## PS 18:1_22:4

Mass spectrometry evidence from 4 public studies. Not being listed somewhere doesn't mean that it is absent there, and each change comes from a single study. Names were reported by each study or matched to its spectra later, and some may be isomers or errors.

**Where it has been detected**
- tongue (Homo sapiens): 1 study
- blood plasma (Homo sapiens): 1 study
- liver (Mus musculus): 1 study
- bone marrow-derived macrophages (Mus musculus): 1 study

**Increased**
- bone marrow-derived macrophages from mice | LPS plus IFNγ vs untreated | 2.8x (n=4)